== TNMD – Tenomodulin in Homo sapiens [Q9H2S6] ==

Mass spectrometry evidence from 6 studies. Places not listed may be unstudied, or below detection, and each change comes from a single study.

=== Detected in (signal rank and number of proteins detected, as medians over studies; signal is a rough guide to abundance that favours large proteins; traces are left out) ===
* palmar fascia	no. 61 of 160 (1 study)
* outer annulus fibrosus	no. 350 of 1500 (1 study)
* vitreous humor	no. 300 of 540 (1 study)
* epiretinal membrane	no. 700 of 1200 (1 study)

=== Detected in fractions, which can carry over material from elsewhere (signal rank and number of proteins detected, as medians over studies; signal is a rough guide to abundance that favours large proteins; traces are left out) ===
* palmar fascia, decellularized extracellular matrix	no. 43 of 430 (1 study)

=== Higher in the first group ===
* day 60 vs day 5 of maturation, cTnC D65A mutant [human iPSC-derived cardiomyocytes]: 6.7× (n=3)